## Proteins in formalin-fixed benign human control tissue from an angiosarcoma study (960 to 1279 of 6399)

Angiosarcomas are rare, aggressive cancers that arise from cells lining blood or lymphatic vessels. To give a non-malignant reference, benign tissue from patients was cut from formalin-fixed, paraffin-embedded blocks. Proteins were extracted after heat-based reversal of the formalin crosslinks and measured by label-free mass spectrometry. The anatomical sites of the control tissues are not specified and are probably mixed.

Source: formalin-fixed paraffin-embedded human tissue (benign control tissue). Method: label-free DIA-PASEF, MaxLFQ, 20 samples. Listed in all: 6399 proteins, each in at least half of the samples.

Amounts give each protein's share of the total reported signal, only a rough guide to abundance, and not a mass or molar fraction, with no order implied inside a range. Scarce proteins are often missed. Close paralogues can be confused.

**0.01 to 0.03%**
Alanine--tRNA ligase, cytoplasmic (AARS1) [P49588]; Complex I assembly factor ACAD9, mitochondrial (ACAD9) [Q9H845]; Arf-GAP with coiled-coil, ANK repeat and PH domain-containing protein 2 (ACAP2) [Q15057]; Acetyl-CoA acetyltransferase, cytosolic (ACAT2) [Q9BWD1]; Cytoplasmic aconitate hydratase (ACO1) [P21399]; Long-chain-fatty-acid--CoA ligase 1 (ACSL1) [P33121]; Adenylosuccinate lyase (ADSL) [P30566]; Angiotensinogen (AGT) [P01019]; Protein AHNAK2 (AHNAK2) [Q8IVF2]; Apoptosis-inducing factor 1, mitochondrial (AIFM1) [O95831]; A-kinase anchor protein 12 (AKAP12) [Q02952]; Aflatoxin B1 aldehyde reductase member 2 (AKR7A2) [O43488]; Mitochondrial 10-formyltetrahydrofolate dehydrogenase (ALDH1L2) [Q3SY69]; AP-1 complex subunit gamma-1 (AP1G1) [O43747]; AP-2 complex subunit alpha-2 (AP2A2) [O94973]; AP-2 complex subunit beta (AP2B1) [P63010]; AP-3 complex subunit beta-1 (AP3B1) [O00203]; Acylamino-acid-releasing enzyme (APEH) [P13798]; Apoptosis inhibitor 5 (API5) [Q9BZZ5]; Rho GTPase-activating protein 17 (ARHGAP17) [Q68EM7]; Rho guanine nucleotide exchange factor 2 (ARHGEF2) [Q92974]; Actin-related protein 2/3 complex subunit 1A (ARPC1A) [Q92747].
Acid ceramidase (ASAH1) [Q13510]; ATP synthase F(1) complex subunit epsilon, mitochondrial (ATP5F1E/ATP5F1EP2) [P56381]; V-type proton ATPase subunit d 1 (ATP6V0D1) [P61421]; Beta-2-microglobulin (B2M) [P61769]; Dehydrogenase/reductase SDR family member 6 (BDH2) [Q9BUT1]; Bleomycin hydrolase (BLMH) [Q13867]; Mitotic checkpoint protein BUB3 (BUB3) [O43684]; Complement C4-A (C4A) [P0C0L4]; Complement component C8 beta chain (C8B) [P07358]; Complement component C8 gamma chain (C8G) [P07360]; Calcium-binding protein 39 (CAB39) [Q9Y376]; Cathelicidin antimicrobial peptide (CAMP) [P49913]; Calcium-regulated heat-stable protein 1 (CARHSP1) [Q9Y2V2]; Carbonyl reductase [NADPH] 3 (CBR3) [O75828]; Coiled-coil domain-containing protein 6 (CCDC6) [Q16204]; Monocyte differentiation antigen CD14 (CD14) [P08571]; Leukocyte surface antigen CD47 (CD47) [Q08722]; Cadherin-13 (CDH13) [P55290]; Cyclin-dependent kinase 1 (CDK1) [P06493]; Cell adhesion molecule CEACAM8 (CEACAM8) [P31997]; Liver carboxylesterase 1 (CES1) [P23141]; Complement factor I (CFI) [P05156].
MICOS complex subunit MIC19 (CHCHD3) [Q9NX63]; Charged multivesicular body protein 2a (CHMP2A) [O43633]; Cartilage intermediate layer protein 1 (CILP) [O75339]; Tetranectin (CLEC3B) [P05452]; Clathrin light chain A (CLTA) [P09496]; N-acylneuraminate cytidylyltransferase (CMAS) [Q8NFW8]; Carboxymethylenebutenolidase homolog (CMBL) [Q96DG6]; Collagen alpha-3(V) chain (COL5A3) [P25940]; Coatomer subunit epsilon (COPE) [O14579]; Cytochrome c oxidase subunit 5A, mitochondrial (COX5A) [P20674]; Cytochrome c oxidase subunit 5B, mitochondrial (COX5B) [P10606]; Cytochrome c oxidase subunit 7A2, mitochondrial (COX7A2) [P14406]; Carboxypeptidase Q (CPQ) [Q9Y646]; Cellular retinoic acid-binding protein 2 (CRABP2) [P29373]; C-reactive protein (CRP) [P02741]; Exportin-2 (CSE1L) [P55060]; Tyrosine-protein kinase CSK (CSK) [P41240]; Cysteine and glycine-rich protein 2 (CSRP2) [Q16527]; Cystatin-C (CST3) [P01034]; C-terminal-binding protein 1 (CTBP1) [Q13363]; Catenin alpha-1 (CTNNA1) [P35221]; Catenin delta-1 (CTNND1) [O60716].
Cytochrome b5 type B (CYB5B) [O43169]; NADPH oxidase 2 (CYBB) [P04839]; Cytoplasmic FMR1-interacting protein 1 (CYFIP1) [Q7L576]; CYFIP-related Rac1 interactor B (CYRIB) [Q9NUQ9]; Drebrin (DBN1) [Q16643]; Dynactin subunit 2 (DCTN2) [Q13561]; Putative hydrolase DDAH2 (DDAH2) [O95865]; Probable ATP-dependent RNA helicase DDX46 (DDX46) [Q7L014]; ATP-dependent RNA helicase DHX15 (DHX15) [O43143]; H/ACA ribonucleoprotein complex subunit DKC1 (DKC1) [O60832]; Dynamin-1-like protein (DNM1L) [O00429]; Aspartyl aminopeptidase (DNPEP) [Q9ULA0]; Cytoplasmic dynein 1 intermediate chain 2 (DYNC1I2) [Q13409]; Enoyl-CoA hydratase, mitochondrial (ECHS1) [P30084]; Extracellular matrix protein 1 (ECM1) [Q16610]; EGF-containing fibulin-like extracellular matrix protein 2 (EFEMP2) [O95967]; EF-hand domain-containing protein D2 (EFHD2) [Q96C19]; Eukaryotic translation initiation factor 1A, X-chromosomal (EIF1AX) [P47813]; Eukaryotic translation initiation factor 3 subunit A (EIF3A) [Q14152]; Eukaryotic translation initiation factor 3 subunit E (EIF3E) [P60228]; Eukaryotic translation initiation factor 3 subunit H (EIF3H) [O15372]; Eukaryotic translation initiation factor 3 subunit I (EIF3I) [Q13347].
Eukaryotic translation initiation factor 3 subunit L (EIF3L) [Q9Y262]; Eukaryotic translation initiation factor 4 gamma 1 (EIF4G1) [Q04637]; Eukaryotic translation initiation factor 5 (EIF5) [P55010]; ELAV-like protein 1 (ELAVL1) [Q15717]; Protein 4.1 (EPB41) [P11171]; Band 4.1-like protein 2 (EPB41L2) [O43491]; Persulfide dioxygenase ETHE1, mitochondrial (ETHE1) [O95571]; RNA-binding protein EWS (EWSR1) [Q01844]; Phenylalanine--tRNA ligase beta subunit (FARSB) [Q9NSD9]; rRNA 2'-O-methyltransferase fibrillarin (FBL) [P22087]; Four and a half LIM domains protein 2 (FHL2) [Q14192]; Flotillin-1 (FLOT1) [O75955]; Far upstream element-binding protein 1 (FUBP1) [Q96AE4]; Glycine--tRNA ligase (GARS1) [P41250]; Glutamine--fructose-6-phosphate aminotransferase [isomerizing] 1 (GFPT1) [Q06210]; GDP-L-fucose synthase (GFUS) [Q13630]; Glutathione hydrolase 5 proenzyme (GGT5) [P36269]; Golgi apparatus protein 1 (GLG1) [Q92896]; Golgi-associated plant pathogenesis-related protein 1 (GLIPR2) [Q9H4G4]; Glyoxalase domain-containing protein 4 (GLOD4) [Q9HC38]; Mannose-1-phosphate guanylyltransferase catalytic subunit beta (GMPPB) [Q9Y5P6]; Guanine nucleotide-binding protein subunit beta-4 (GNB4) [Q9HAV0].
Glycerol-3-phosphate dehydrogenase, mitochondrial (GPD2) [P43304]; Glyoxylate reductase/hydroxypyruvate reductase (GRHPR) [Q9UBQ7]; Eukaryotic peptide chain release factor GTP-binding subunit ERF3A (GSPT1) [P15170]; Glutathione synthetase (GSS) [P48637]; Glycogenin-1 (GYG1) [P46976]; GDH/6PGL endoplasmic bifunctional protein (H6PD) [O95479]; Hydroxyacyl-coenzyme A dehydrogenase, mitochondrial (HADH) [Q16836]; Hydroxyacylglutathione hydrolase, mitochondrial (HAGH) [Q16775]; Histidine--tRNA ligase, cytoplasmic (HARS1) [P12081]; Hyaluronan synthase 1 (HAS1) [Q92839]; Hematopoietic lineage cell-specific protein (HCLS1) [P14317]; Adenosine 5'-monophosphoramidase HINT1 (HINT1) [P49773]; High mobility group protein HMG-I/HMG-Y (HMGA1) [P17096]; Heterogeneous nuclear ribonucleoprotein F (HNRNPF) [P52597]; Heterogeneous nuclear ribonucleoprotein H3 (HNRNPH3) [P31942]; Heterogeneous nuclear ribonucleoprotein U-like protein 1 (HNRNPUL1) [Q9BUJ2]; Very-long-chain 3-oxoacyl-CoA reductase (HSD17B12) [Q53GQ0]; Hydroxysteroid dehydrogenase-like protein 2 (HSDL2) [Q6YN16]; Heat shock 70 kDa protein 4 (HSPA4) [P34932]; Heat shock protein beta-6 (HSPB6) [O14558]; Hypoxia up-regulated protein 1 (HYOU1) [Q9Y4L1]; Gamma-interferon-inducible protein 16 (IFI16) [Q16666].
Cation-independent mannose-6-phosphate receptor (IGF2R) [P11717]; Probable non-functional immunoglobulin kappa variable 2D-24 (IGKV2D-24/IGKV2-24) [A0A075B6R9]; Inhibitor of nuclear factor kappa-B kinase-interacting protein (IKBIP) [Q70UQ0]; Inosine-5'-monophosphate dehydrogenase 2 (IMPDH2) [P12268]; Inositol-3-phosphate synthase 1 (ISYNA1) [Q9NPH2]; Integrin alpha-1 (ITGA1) [P56199]; Integrin alpha-5 (ITGA5) [P08648]; Integrin alpha-V (ITGAV) [P06756]; Integrin beta-2 (ITGB2) [P05107]; KN motif and ankyrin repeat domain-containing protein 2 (KANK2) [Q63ZY3]; Kinesin-1 heavy chain (KIF5B) [P33176]; Keratin, type I cytoskeletal 15 (KRT15) [P19012]; Laminin subunit alpha-4 (LAMA4) [Q16363]; Laminin subunit beta-1 (LAMB1) [P07942]; Glutathione S-transferase LANCL1 (LANCL1) [O43813]; Delta(14)-sterol reductase LBR (LBR) [Q14739]; LEM domain-containing protein 2 (LEMD2) [Q8NC56]; LIM domain and actin-binding protein 1 (LIMA1) [Q9UHB6]; Protein-lysine 6-oxidase (LOX) [P28300]; Leucine-rich alpha-2-glycoprotein (LRG1) [P02750]; Leucine-rich PPR motif-containing protein, mitochondrial (LRPPRC) [P42704]; Leucine-rich repeat-containing protein 47 (LRRC47) [Q8N1G4].
Leukotriene A-4 hydrolase (LTA4H) [P09960]; Protein mago nashi homolog 2 (MAGOHB) [Q96A72]; Dolichyl-diphosphooligosaccharide--protein glycosyltransferase subunit MAGT1 (MAGT1) [Q9H0U3]; Amine oxidase [flavin-containing] A (MAOA) [P21397]; Microtubule-associated protein 1 light chain 3 beta 2 (MAP1LC3B2/MAP1LC3B) [A6NCE7]; Mitogen-activated protein kinase 3 (MAPK3) [P27361]; Microtubule-associated protein RP/EB family member 1 (MAPRE1) [Q15691]; Malignant T-cell-amplified sequence 1 (MCTS1) [Q9ULC4]; Methyl-CpG-binding protein 2 (MECP2) [P51608]; LRP chaperone MESD (MESD) [Q14696]; Lactadherin (MFGE8) [Q08431]; Malectin (MLEC) [Q14165]; Mannosyl-oligosaccharide glucosidase (MOGS) [Q13724]; C-type mannose receptor 2 (MRC2) [Q9UBG0]; ATP synthase F(0) complex subunit a (MT-ATP6) [P00846]; Protein LYRIC (MTDH) [Q86UE4]; C-1-tetrahydrofolate synthase, cytoplasmic (MTHFD1) [P11586]; Myeloid-derived growth factor (MYDGF) [Q969H8]; Unconventional myosin-Ib (MYO1B) [O43795]; Unconventional myosin-Id (MYO1D) [O94832]; N-acetylneuraminate-9-phosphate synthase (NANS) [Q9NR45]; Nucleosome assembly protein 1-like 1 (NAP1L1) [P55209].
Alpha-soluble NSF attachment protein (NAPA) [P54920]; Nicastrin (NCSTN) [Q92542]; Protein NDRG1 (NDRG1) [Q92597]; NADH dehydrogenase [ubiquinone] 1 alpha subcomplex subunit 13 (NDUFA13) [Q9P0J0]; NADH dehydrogenase [ubiquinone] 1 beta subcomplex subunit 10 (NDUFB10) [O96000]; NADH dehydrogenase [ubiquinone] iron-sulfur protein 2, mitochondrial (NDUFS2) [O75306]; NADH dehydrogenase [ubiquinone] iron-sulfur protein 3, mitochondrial (NDUFS3) [O75489]; NADH dehydrogenase [ubiquinone] flavoprotein 1, mitochondrial (NDUFV1) [P49821]; NADH dehydrogenase [ubiquinone] flavoprotein 2, mitochondrial (NDUFV2) [P19404]; Protein Niban 2 (NIBAN2) [Q96TA1]; Nidogen-2 (NID2) [Q14112]; Nucleoside diphosphate kinase A (NME1) [P15531]; GTPase NRas (NRAS) [P01111]; NSFL1 cofactor p47 (NSFL1C) [Q9UNZ2]; Cytosolic purine 5'-nucleotidase (NT5C2) [P49902]; 5'-nucleotidase (NT5E) [P21589]; Nuclear pore complex protein Nup93 (NUP93) [Q8N1F7]; Platelet-activating factor acetylhydrolase IB subunit alpha1 (PAFAH1B3) [Q15102]; Poly [ADP-ribose] polymerase 1 (PARP1) [P09874]; Programmed cell death protein 4 (PDCD4) [Q53EL6]; Pyruvate dehydrogenase E1 component subunit beta, mitochondrial (PDHB) [P11177]; Xaa-Pro dipeptidase (PEPD) [P12955].
Prefoldin subunit 2 (PFDN2) [Q9UHV9]; ATP-dependent 6-phosphofructokinase, muscle type (PFKM) [P08237]; ATP-dependent 6-phosphofructokinase, platelet type (PFKP) [Q01813]; 6-phosphogluconolactonase (PGLS) [O95336]; N-acetylmuramoyl-L-alanine amidase (PGLYRP2) [Q96PD5]; Phosphatidylinositol-binding clathrin assembly protein (PICALM) [Q13492]; PITH domain-containing protein 1 (PITHD1) [Q9GZP4]; Phosphatidylinositol transfer protein beta isoform (PITPNB) [P48739]; Pleckstrin homology domain-containing family O member 2 (PLEKHO2) [Q8TD55]; Perilipin-3 (PLIN3) [O60664]; Multifunctional procollagen lysine hydroxylase and glycosyltransferase LH3 (PLOD3) [O60568]; Proteolipid protein 2 (PLP2) [Q04941]; Phospholipid transfer protein (PLTP) [P55058]; NADPH--cytochrome P450 reductase (POR) [P16435]; Inorganic pyrophosphatase 2, mitochondrial (PPA2) [Q9H2U2]; Protein phosphatase methylesterase 1 (PPME1) [Q9Y570]; Serine/threonine-protein phosphatase 2A catalytic subunit beta isoform (PPP2CB) [P62714]; PRA1 family protein 2 (PRAF2) [O60831]; Protein arginine N-methyltransferase 5 (PRMT5) [O14744]; Myeloblastin (PRTN3) [P24158]; Proteasome subunit beta type-3 (PSMB3) [P49720]; 26S proteasome regulatory subunit 6B (PSMC4) [P43686].
26S proteasome regulatory subunit 8 (PSMC5) [P62195]; 26S proteasome non-ATPase regulatory subunit 11 (PSMD11) [O00231]; 26S proteasome non-ATPase regulatory subunit 12 (PSMD12) [O00232]; 26S proteasome non-ATPase regulatory subunit 13 (PSMD13) [Q9UNM6]; 26S proteasome non-ATPase regulatory subunit 14 (PSMD14) [O00487]; 26S proteasome non-ATPase regulatory subunit 2 (PSMD2) [Q13200]; 26S proteasome non-ATPase regulatory subunit 3 (PSMD3) [O43242]; 26S proteasome non-ATPase regulatory subunit 7 (PSMD7) [P51665]; 26S proteasome non-ATPase regulatory subunit 9 (PSMD9) [O00233]; Prostaglandin E synthase 3 (PTGES3) [Q15185]; Prostaglandin G/H synthase 1 (PTGS1) [P23219]; Parathymosin (PTMS) [P20962]; Glycogen phosphorylase, liver form (PYGL) [P06737]; Glutamine--tRNA ligase (QARS1) [P47897]; Dihydropteridine reductase (QDPR) [P09417]; Ras-related protein Rab-18 (RAB18) [Q9NP72]; Ras-related protein Rab-23 (RAB23) [Q9ULC3]; Ras-related protein Rab-27A (RAB27A) [P51159]; Ras-related protein Rab-31 (RAB31) [Q13636]; Ras-related protein Rab-35 (RAB35) [Q15286]; Ras-related protein Rab-5B (RAB5B) [P61020]; Ras-related protein Rap-2b (RAP2B) [P61225].
Arginine--tRNA ligase, cytoplasmic (RARS1) [P54136]; RNA-binding protein 3 (RBM3) [P98179]; RNA-binding protein 39 (RBM39) [Q14498]; RNA-binding motif, single-stranded-interacting protein 1 (RBMS1) [P29558]; Regulator of chromosome condensation (RCC1) [P18754]; Reticulocalbin-3 (RCN3) [Q96D15]; Rho-related GTP-binding protein RhoG (RHOG) [P84095]; Regulator of microtubule dynamics protein 3 (RMDN3) [Q96TC7]; Aminopeptidase B (RNPEP) [Q9H4A4]; Replication protein A 70 kDa DNA-binding subunit (RPA1) [P27694]; Large ribosomal subunit protein eL29 (RPL29) [P47914]; Ribosomal protein eL42-like (RPL36AL) [Q969Q0]; Large ribosomal subunit protein eL43 (RPL37A) [P61513]; Large ribosomal subunit protein eL39 (RPL39/RPL39P5) [P62891]; Small ribosomal subunit protein eS21 (RPS21) [P63220]; Small ribosomal subunit protein eS24 (RPS24) [P62847]; Small ribosomal subunit protein uS14 (RPS29) [P62273]; Reticulon-3 (RTN3) [O95197]; RuvB-like 1 (RUVBL1) [Q9Y265]; Protein S100-A13 (S100A13) [Q99584]; Serum amyloid A-4 protein (SAA4) [P35542]; Phosphatidylinositol-3-phosphatase SAC1 (SACM1L) [Q9NTJ5].
Sorting and assembly machinery component 50 homolog (SAMM50) [Q9Y512]; Small COPII coat GTPase SAR1A (SAR1A) [Q9NR31]; Succinate dehydrogenase [ubiquinone] flavoprotein subunit, mitochondrial (SDHA) [P31040]; Protein transport protein Sec24D (SEC24D) [O94855]; Protein transport protein Sec61 subunit alpha isoform 1 (SEC61A1) [P61619]; Protein transport protein Sec61 subunit beta (SEC61B) [P60468]; SERPINE1 mRNA-binding protein 1 (SERBP1) [Q8NC51]; Kallistatin (SERPINA4) [P29622]; Serpin B9 (SERPINB9) [P50453]; Splicing factor 3B subunit 1 (SF3B1) [O75533]; Splicing factor 3B subunit 2 (SF3B2) [Q13435]; Splicing factor 3B subunit 3 (SF3B3) [Q15393]; 14-3-3 protein sigma (SFN) [P31947]; Endophilin-A2 (SH3GL1) [Q99961]; Tricarboxylate transport protein, mitochondrial (SLC25A1) [P53007]; Structural maintenance of chromosomes protein 1A (SMC1A) [Q14683]; Small nuclear ribonucleoprotein Sm D1 (SNRPD1) [P62314]; Putative small nuclear ribonucleoprotein G-like protein 15 (SNRPGP15/SNRPG) [A8MWD9]; Superoxide dismutase [Cu-Zn] (SOD1) [P00441]; Sorbin and SH3 domain-containing protein 1 (SORBS1) [Q9BX66]; Vinexin (SORBS3) [O60504]; Signal recognition particle 14 kDa protein (SRP14) [P37108].
Sushi repeat-containing protein SRPX (SRPX) [P78539]; Serine/arginine-rich splicing factor 6 (SRSF6) [Q13247]; Signal transducer and activator of transcription 1-alpha/beta (STAT1) [P42224]; Dolichyl-diphosphooligosaccharide--protein glycosyltransferase subunit STT3B (STT3B) [Q8TCJ2]; Small ubiquitin-related modifier 1 (SUMO1) [P63165]; SUN domain-containing protein 2 (SUN2) [Q9UH99]; Surfeit locus protein 4 (SURF4) [O15260]; Tapasin (TAPBP) [O15533]; Threonine--tRNA ligase 1, cytoplasmic (TARS1) [P26639]; TBC1 domain family member 9B (TBC1D9B) [Q66K14]; Tubulin-folding cofactor B (TBCB) [Q99426]; Testin (TES) [Q9UGI8]; Transforming growth factor beta-1-induced transcript 1 protein (TGFB1I1) [O43294]; Nucleolysin TIAR (TIAL1) [Q01085]; Tubulointerstitial nephritis antigen-like (TINAGL1) [Q9GZM7]; Thymidine kinase 2, mitochondrial (TK2) [O00142]; Transmembrane emp24 domain-containing protein 2 (TMED2) [Q15363]; Transmembrane emp24 domain-containing protein 5 (TMED5) [Q9Y3A6]; Tropomodulin-3 (TMOD3) [Q9NYL9]; Protein disulfide-isomerase TMX3 (TMX3) [Q96JJ7]; Tensin-1 (TNS1) [Q9HBL0]; Tubulin polymerization-promoting protein family member 3 (TPPP3) [Q9BW30].
Translationally-controlled tumor protein (TPT1) [P13693]; Transformer-2 protein homolog beta (TRA2B) [P62995]; Thioredoxin domain-containing protein 17 (TXNDC17) [Q9BRA2]; SUMO-activating enzyme subunit 2 (UBA2) [Q9UBT2]; Ubiquitin carboxyl-terminal hydrolase isozyme L1 (UCHL1) [P09936]; E3 UFM1-protein ligase 1 (UFL1) [O94874]; Cytochrome b-c1 complex subunit 9 (UQCR10) [Q9UDW1]; General vesicular transport factor p115 (USO1) [O60763]; Valine--tRNA ligase (VARS1) [P26640]; Vacuolar protein sorting-associated protein 29 (VPS29) [Q9UBQ0]; Vacuolar protein sorting-associated protein 52 homolog (VPS52) [Q8N1B4]; WW domain-binding protein 2 (WBP2) [Q969T9].